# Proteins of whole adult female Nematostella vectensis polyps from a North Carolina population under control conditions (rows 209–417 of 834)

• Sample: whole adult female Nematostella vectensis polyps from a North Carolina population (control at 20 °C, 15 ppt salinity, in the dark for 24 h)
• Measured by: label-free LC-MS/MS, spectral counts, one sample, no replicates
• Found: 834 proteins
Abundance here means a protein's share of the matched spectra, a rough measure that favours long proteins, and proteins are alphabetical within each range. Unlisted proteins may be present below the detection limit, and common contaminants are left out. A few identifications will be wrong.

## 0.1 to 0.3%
• capZ beta – F-actin-capping protein subunit beta
• NEMVEDRAFT_v1g109213 – SRCR domain-containing protein
• NEMVEDRAFT_v1g117697 – cathepsin X
• NEMVEDRAFT_v1g120225 – procollagen-proline 4-dioxygenase
• NEMVEDRAFT_v1g158557 – U5 small nuclear ribonucleoprotein 200 kDa helicase
• NEMVEDRAFT_v1g158601 – Acyl-CoA synthetase short-chain family member 3, mitochondrial
• NEMVEDRAFT_v1g159439 – Serine/threonine protein phosphatase 2A regulatory subunit
• NEMVEDRAFT_v1g160631 – EF-hand domain-containing protein
• NEMVEDRAFT_v1g162025 – Glycine--tRNA ligase
• NEMVEDRAFT_v1g165732 – Superoxide dismutase
• NEMVEDRAFT_v1g165768 – Saccharopine dehydrogenase
• NEMVEDRAFT_v1g168160 – Mitochondrial-processing peptidase subunit beta
• NEMVEDRAFT_v1g169360 – Endophilin-B1
• NEMVEDRAFT_v1g171267 – FERM adjacent domain-containing protein
• NEMVEDRAFT_v1g174867 – dynamin GTPase
• NEMVEDRAFT_v1g177213 – GH18 domain-containing protein
• NEMVEDRAFT_v1g177481 – Prohibitin
• NEMVEDRAFT_v1g178050 – 10 kDa heat shock protein, mitochondrial
• NEMVEDRAFT_v1g178585 – Pyruvate carboxylase
• NEMVEDRAFT_v1g179073 – aconitate hydratase
• NEMVEDRAFT_v1g183697 – 2,3-bisphosphoglycerate-independent phosphoglycerate mutase
• NEMVEDRAFT_v1g184113 – 14-3-3 domain-containing protein
• NEMVEDRAFT_v1g185114 – Glyoxylate reductase/hydroxypyruvate reductase
• NEMVEDRAFT_v1g186301 – Zinc finger ZPR1-type domain-containing protein
• NEMVEDRAFT_v1g189113 – Multifunctional protein CAD
• NEMVEDRAFT_v1g189130 – Band 7 domain-containing protein
• NEMVEDRAFT_v1g189422 – phosphoenolpyruvate mutase
• NEMVEDRAFT_v1g190491 – AP complex subunit beta
• NEMVEDRAFT_v1g191860 – Peptidase C1A papain C-terminal domain-containing protein
• NEMVEDRAFT_v1g192160 – Small ribosomal subunit protein eS17
• NEMVEDRAFT_v1g195800 – Enoyl-CoA hydratase
• NEMVEDRAFT_v1g198679 – Titin-like
• NEMVEDRAFT_v1g200212 – Guanylate-binding protein
• NEMVEDRAFT_v1g203296 – Calponin-homology (CH) domain-containing protein
• NEMVEDRAFT_v1g211039 – NAD(P) transhydrogenase, mitochondrial
• NEMVEDRAFT_v1g211503 – K Homology domain-containing protein
• NEMVEDRAFT_v1g213913 – EGF-like domain-containing protein
• NEMVEDRAFT_v1g218669 – Peptidase S1 domain-containing protein
• NEMVEDRAFT_v1g227888 – Glutamate dehydrogenase
• NEMVEDRAFT_v1g233945 – T-complex protein 1 subunit epsilon
• NEMVEDRAFT_v1g235307 – phosphoglucomutase (alpha-D-glucose-1,6-bisphosphate-dependent)
• NEMVEDRAFT_v1g236117 – Actin-related protein 2/3 complex subunit
• NEMVEDRAFT_v1g236573 – UspA domain-containing protein
• NEMVEDRAFT_v1g236609 – glutathione transferase
• NEMVEDRAFT_v1g236679 – Dynein light chain
• NEMVEDRAFT_v1g237274 – Orn/DAP/Arg decarboxylase 2 N-terminal domain-containing protein
• NEMVEDRAFT_v1g237425 – 60S acidic ribosomal protein P0
• NEMVEDRAFT_v1g237519 – 60S ribosomal protein L3
• NEMVEDRAFT_v1g237924 – Death domain-containing protein
• NEMVEDRAFT_v1g238064 – Uncharacterized protein
• NEMVEDRAFT_v1g238513 – T-complex protein 1 subunit eta
• NEMVEDRAFT_v1g239456 – PH domain-containing protein
• NEMVEDRAFT_v1g239775 – Uncharacterized protein
• NEMVEDRAFT_v1g239786 – UMOD/GP2/OIT3-like D8C domain-containing protein
• NEMVEDRAFT_v1g240980 – Serine/threonine-protein phosphatase
• NEMVEDRAFT_v1g241029 – Dolichyl-diphosphooligosaccharide--protein glycosyltransferase subunit 1
• NEMVEDRAFT_v1g241557 – Uncharacterized protein
• NEMVEDRAFT_v1g242265 – Fibronectin type-III domain-containing protein
• NEMVEDRAFT_v1g242285 – ADP-ribosylation factor
• NEMVEDRAFT_v1g244012 – Uncharacterized protein
• NEMVEDRAFT_v1g244537 – UspA domain-containing protein
• NEMVEDRAFT_v1g244860 – Alpha-mannosidase
• NEMVEDRAFT_v1g245093 – 40S ribosomal protein S6
• NEMVEDRAFT_v1g246312 – Uncharacterized protein
• NEMVEDRAFT_v1g246662 – Aspartate aminotransferase
• NEMVEDRAFT_v1g652 – Kazal-like domain-containing protein
• NEMVEDRAFT_v1g83866 – Cyclic nucleotide-binding domain-containing protein
• NEMVEDRAFT_v1g84126 – Dipeptidyl peptidase 2
• v1g190699 – Eukaryotic translation initiation factor 3 subunit A

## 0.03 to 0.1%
• A7T1R6 – SUEL-type lectin domain-containing protein
• NEMVEDRAFT_v1g102755 – Tropomodulin
• NEMVEDRAFT_v1g103120 – Protein transport protein Sec24C
• NEMVEDRAFT_v1g104042 – Acidic leucine-rich nuclear phosphoprotein 32 family member A
• NEMVEDRAFT_v1g104208 – Metalloendopeptidase
• NEMVEDRAFT_v1g106088 – EF-hand domain-containing protein
• NEMVEDRAFT_v1g107430 – Thyroglobulin type-1 domain-containing protein
• NEMVEDRAFT_v1g107566 – Thyroglobulin type-1 domain-containing protein
• NEMVEDRAFT_v1g110149 – LIM zinc-binding domain-containing protein
• NEMVEDRAFT_v1g113255 – Glutathione transferase
• NEMVEDRAFT_v1g113651 – Kazal-like domain-containing protein
• NEMVEDRAFT_v1g113718 – Kazal-like domain-containing protein
• NEMVEDRAFT_v1g114899 – Uncharacterized protein
• NEMVEDRAFT_v1g115630 – Uncharacterized protein
• NEMVEDRAFT_v1g127058 – LIM zinc-binding domain-containing protein
• NEMVEDRAFT_v1g129111 – SHSP domain-containing protein
• NEMVEDRAFT_v1g136666 – Calponin-homology (CH) domain-containing protein
• NEMVEDRAFT_v1g158927 – C-factor
• NEMVEDRAFT_v1g159915 – Glyoxylate reductase/hydroxypyruvate reductase
• NEMVEDRAFT_v1g160310 – Large ribosomal subunit protein P2
• NEMVEDRAFT_v1g161336 – dihydropyrimidinase
• NEMVEDRAFT_v1g162924 – Methylcrotonoyl-CoA carboxylase subunit alpha, mitochondrial
• NEMVEDRAFT_v1g164483 – Glycogen [starch] synthase
• NEMVEDRAFT_v1g166011 – Cation-transporting P-type ATPase N-terminal domain-containing protein
• NEMVEDRAFT_v1g166358 – protein-ribulosamine 3-kinase
• NEMVEDRAFT_v1g167953 – Small ribosomal subunit protein RACK1
• NEMVEDRAFT_v1g169568 – Nucleoside diphosphate kinase
• NEMVEDRAFT_v1g170078 – Aldehyde dehydrogenase domain-containing protein
• NEMVEDRAFT_v1g170326 – K Homology domain-containing protein
• NEMVEDRAFT_v1g171362 – Uncharacterized protein
• NEMVEDRAFT_v1g171532 – 40S ribosomal protein S12
• NEMVEDRAFT_v1g172038 – Hypoxia up-regulated protein 1
• NEMVEDRAFT_v1g172491 – Fructose-1,6-bisphosphatase isozyme 2
• NEMVEDRAFT_v1g172835 – JmjC domain-containing protein
• NEMVEDRAFT_v1g176215 – FERM domain-containing protein
• NEMVEDRAFT_v1g177058 – Transaldolase
• NEMVEDRAFT_v1g179381 – Opine dehydrogenase domain-containing protein
• NEMVEDRAFT_v1g179476 – Aldehyde dehydrogenase domain-containing protein
• NEMVEDRAFT_v1g180131 – Glucosamine-6-phosphate isomerase
• NEMVEDRAFT_v1g181408 – 40S ribosomal protein S15
• NEMVEDRAFT_v1g181605 – ADF-H domain-containing protein
• NEMVEDRAFT_v1g182805 – Importin N-terminal domain-containing protein
• NEMVEDRAFT_v1g184404 – GTP:AMP phosphotransferase, mitochondrial
• NEMVEDRAFT_v1g184645 – Calcium/calmodulin-dependent protein kinase type IV
• NEMVEDRAFT_v1g185061 – MPN domain-containing protein
• NEMVEDRAFT_v1g185113 – Isocitrate dehydrogenase
• NEMVEDRAFT_v1g186036 – Dolichyl-diphosphooligosaccharide--protein glycosyltransferase 48 kDa subunit
• NEMVEDRAFT_v1g186367 – Coatomer subunit gamma
• NEMVEDRAFT_v1g186547 – Multifunctional fusion protein
• NEMVEDRAFT_v1g186733 – Uncharacterized protein
• NEMVEDRAFT_v1g188032 – Large ribosomal subunit protein uL13
• NEMVEDRAFT_v1g188090 – thioredoxin-dependent peroxiredoxin
• NEMVEDRAFT_v1g188999 – Small ribosomal subunit protein uS10
• NEMVEDRAFT_v1g189124 – enoyl-CoA hydratase
• NEMVEDRAFT_v1g189775 – 116 kDa U5 small nuclear ribonucleoprotein component
• NEMVEDRAFT_v1g192806 – Electron transfer flavoprotein subunit beta
• NEMVEDRAFT_v1g194582 – pyridoxal 5'-phosphate synthase (glutamine hydrolyzing)
• NEMVEDRAFT_v1g195622 – Serine/threonine-protein phosphatase
• NEMVEDRAFT_v1g197953 – CTHRC1 C-terminal domain-containing protein
• NEMVEDRAFT_v1g199927 – Mab-21-like HhH/H2TH-like domain-containing protein
• NEMVEDRAFT_v1g202366 – Bacterial bifunctional deaminase-reductase C-terminal domain-containing protein
• NEMVEDRAFT_v1g203270 – Uncharacterized protein
• NEMVEDRAFT_v1g203274 – Protein-L-isoaspartate(D-aspartate) O-methyltransferase
• NEMVEDRAFT_v1g20376 – PCI domain-containing protein
• NEMVEDRAFT_v1g203782 – ATP synthase subunit b
• NEMVEDRAFT_v1g205307 – Protein kinase domain-containing protein
• NEMVEDRAFT_v1g205949 – Uncharacterized protein
• NEMVEDRAFT_v1g206544 – Coronin
• NEMVEDRAFT_v1g207412 – SCP domain-containing protein
• NEMVEDRAFT_v1g207642 – Sterol carrier protein 2
• NEMVEDRAFT_v1g208016 – Uncharacterized protein
• NEMVEDRAFT_v1g209643 – Uncharacterized protein
• NEMVEDRAFT_v1g209974 – RRM domain-containing protein
• NEMVEDRAFT_v1g213955 – Uncharacterized protein
• NEMVEDRAFT_v1g214210 – SCP domain-containing protein
• NEMVEDRAFT_v1g215109 – Peptidyl-prolyl cis-trans isomerase
• NEMVEDRAFT_v1g216465 – EF-hand domain-containing protein
• NEMVEDRAFT_v1g217427 – Peroxisomal multifunctional enzyme type 2
• NEMVEDRAFT_v1g21807 – FERM domain-containing protein
• NEMVEDRAFT_v1g218988 – Ras-GAP domain-containing protein
• NEMVEDRAFT_v1g219591 – threonine--tRNA ligase
• NEMVEDRAFT_v1g226731 – glutathione transferase
• NEMVEDRAFT_v1g228574 – Lysine--tRNA ligase
• NEMVEDRAFT_v1g229325 – C-factor
• NEMVEDRAFT_v1g231045 – DJ-1/PfpI domain-containing protein
• NEMVEDRAFT_v1g232720 – Uncharacterized protein
• NEMVEDRAFT_v1g233387 – Programmed cell death protein 4
• NEMVEDRAFT_v1g234457 – Mitochondrial import receptor subunit TOM70
• NEMVEDRAFT_v1g234891 – Fe2OG dioxygenase domain-containing protein
• NEMVEDRAFT_v1g236331 – AP-2 complex subunit alpha
• NEMVEDRAFT_v1g236455 – Hcy-binding domain-containing protein
• NEMVEDRAFT_v1g236543 – Thioredoxin
• NEMVEDRAFT_v1g236760 – ADF-H domain-containing protein
• NEMVEDRAFT_v1g236771 – Myotrophin
• NEMVEDRAFT_v1g237597 – fumarate hydratase
• NEMVEDRAFT_v1g238099 – carbonyl reductase (NADPH)
• NEMVEDRAFT_v1g238305 – Integrin alpha-2 domain-containing protein
• NEMVEDRAFT_v1g238912 – Uncharacterized protein
• NEMVEDRAFT_v1g239070 – Coatomer subunit beta'
• NEMVEDRAFT_v1g240756 – F5/8 type C domain-containing protein
• NEMVEDRAFT_v1g240837 – UspA domain-containing protein
• NEMVEDRAFT_v1g240865 – Actin interacting protein 3-like C-terminal domain-containing protein
• NEMVEDRAFT_v1g240868 – EF-hand domain-containing protein
• NEMVEDRAFT_v1g240952 – Amidohydrolase 3 domain-containing protein
• NEMVEDRAFT_v1g241764 – Myotrophin
• NEMVEDRAFT_v1g241766 – ShKT domain-containing protein
• NEMVEDRAFT_v1g242297 – Myotrophin
• NEMVEDRAFT_v1g243127 – PB1 domain-containing protein
• NEMVEDRAFT_v1g243143 – SCP domain-containing protein
• NEMVEDRAFT_v1g243369 – Uncharacterized protein
• NEMVEDRAFT_v1g243859 – Uncharacterized protein
• NEMVEDRAFT_v1g243872 – Uncharacterized protein
• NEMVEDRAFT_v1g243995 – Uncharacterized protein
• NEMVEDRAFT_v1g244001 – Large ribosomal subunit protein eL14
• NEMVEDRAFT_v1g244189 – T-complex protein 1 subunit theta
• NEMVEDRAFT_v1g244220 – Calponin-homology (CH) domain-containing protein
• NEMVEDRAFT_v1g244297 – Uncharacterized protein
• NEMVEDRAFT_v1g244532 – K Homology domain-containing protein
• NEMVEDRAFT_v1g245662 – Nuclear autoantigenic sperm protein
• NEMVEDRAFT_v1g246030 – Deoxynucleoside triphosphate triphosphohydrolase SAMHD1
• NEMVEDRAFT_v1g246422 – UspA domain-containing protein
• NEMVEDRAFT_v1g246739 – Peptidase M16 C-terminal domain-containing protein
• NEMVEDRAFT_v1g247177 – Small nuclear ribonucleoprotein Sm D2
• NEMVEDRAFT_v1g248018 – Prosaposin
• NEMVEDRAFT_v1g248107 – Tudor domain-containing protein
• NEMVEDRAFT_v1g248321 – Uncharacterized protein
• NEMVEDRAFT_v1g248322 – Uncharacterized protein
• NEMVEDRAFT_v1g248894 – Uncharacterized protein
• NEMVEDRAFT_v1g25565 – Caffeoyl-CoA O-methyltransferase
• NEMVEDRAFT_v1g29735 – PDZ domain-containing protein
• NEMVEDRAFT_v1g70014 – Uncharacterized protein
• NEMVEDRAFT_v1g86017 – Stress-70 protein, mitochondrial
• NEMVEDRAFT_v1g86632 – EF-hand domain-containing protein
• NEMVEDRAFT_v1g86996 – Enoyl reductase (ER) domain-containing protein
• NEMVEDRAFT_v1g89807 – Thioredoxin domain-containing protein
• NEMVEDRAFT_v1g94346 – Oligomycin sensitivity conferral protein
• NEMVEDRAFT_v1g98111 – EF-hand domain-containing protein
• NEMVEDRAFT_v1g98857 – EF-hand domain-containing protein
• NEMVEDRAFT_v1g99968 – Vacuolar proton pump subunit B
• v1g198553 – Small ribosomal subunit protein uS2